## Pseudomonas aeruginosa znuC (Zinc import ATP-binding protein ZnuC)

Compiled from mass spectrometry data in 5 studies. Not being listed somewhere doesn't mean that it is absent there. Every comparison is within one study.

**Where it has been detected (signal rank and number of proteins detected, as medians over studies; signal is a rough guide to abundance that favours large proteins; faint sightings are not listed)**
- cultured cells | #1700 of 4200 (2 studies, 990 to 2500)
- cultured cells (Pseudomonas aeruginosa with Pseudomonas phage WCHPA-P1) | #2100 of 3400 (1 study)

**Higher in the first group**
- 10 µM calprotectin vs untreated [Pseudomonas aeruginosa PA14 cells grown in metal-replete chemically defined medium]: 3.4× (n=5)

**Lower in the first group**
- oxaborole-resistant mutant 5 vs wild type [Pseudomonas aeruginosa cultured in LB medium to early stationary phase]: quantified only in Wild type (n=4)
- oxaborole-resistant mutant 7 vs wild type [Pseudomonas aeruginosa cultured in LB medium to early stationary phase]: quantified only in Wild type (n=4)
- oxaborole-resistant mutant 11 vs wild type [Pseudomonas aeruginosa cultured in LB medium to early stationary phase]: quantified only in Wild type (n=4)